# Tc00.1047053504153.200 (Radial spoke head protein 9 homolog) in Trypanosoma cruzi

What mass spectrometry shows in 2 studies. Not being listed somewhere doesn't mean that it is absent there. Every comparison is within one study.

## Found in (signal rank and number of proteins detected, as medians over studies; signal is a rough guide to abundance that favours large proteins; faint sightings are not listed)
trypomastigotes	no. 1000 of 3400 (1 study)
cultured cells	no. 930 of 1900 (1 study)
epimastigotes	no. 1900 of 7500 (1 study)
amastigotes	no. 2000 of 4700 (1 study)